Title: AMP-Activated protein Kinase Gamma subunit (aakg-2) in Caenorhabditis elegans

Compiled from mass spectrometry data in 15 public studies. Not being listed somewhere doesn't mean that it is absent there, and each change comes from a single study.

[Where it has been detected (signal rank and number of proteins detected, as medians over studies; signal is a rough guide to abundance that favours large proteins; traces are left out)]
- young adult [rank 2100 of 5200 (2 studies, 1900 to 2300)]
- larva [rank 1800 of 3300 (1 study)]
- whole animal [rank 2300 of 5000 (3 studies, 2200 to 3000)]
- whole organism [rank 2400 of 5100 (2 studies, 1800 to 3000)]
- whole body [rank 2400 of 5100 (4 studies, 2100 to 3400)]

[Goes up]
- L3 larvae (exiting dauer) vs dauer larvae [whole daf-2(e1370) mutant Caenorhabditis elegans larvae]: 3.9x (n=3)
- added Hsp17 vs no added chaperone [soluble fraction of lysate from non-synchronized hsp-17 deletion Caenorhabditis elegans heated at 37 °C]: 1.6x (n=4)

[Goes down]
- 200 µg/mL silica nanoparticles vs water mock control [whole 4-day-old adult Caenorhabditis elegans EG1285 unc-47p::GFP GABAergic reporter worms]: 1.8x (n=6)

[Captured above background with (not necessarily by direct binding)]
- Sip1 pull-down vs pre-immune serum control, at 20 °C [antiserum co-immunoprecipitations from lysate of mixed-stage Caenorhabditis elegans worms]: quantified only in Sip1 20 °C (n=3)
- Sip1 pull-down vs pre-immune serum control, at 37 °C [antiserum co-immunoprecipitations from lysate of mixed-stage Caenorhabditis elegans worms]: quantified only in Sip1 37 °C (n=3)
- Hsp16.2 pull-down vs pre-immune serum control, at 37 °C [antiserum co-immunoprecipitations from lysate of mixed-stage Caenorhabditis elegans worms]: quantified only in Hsp16.2 37 °C (n=3)
- TurboID::NPP-14 pull-down vs TurboID::PIE-1 3'UTR control [TurboID proximity-labelling pull-downs from adult Caenorhabditis elegans]: 2x (n=3)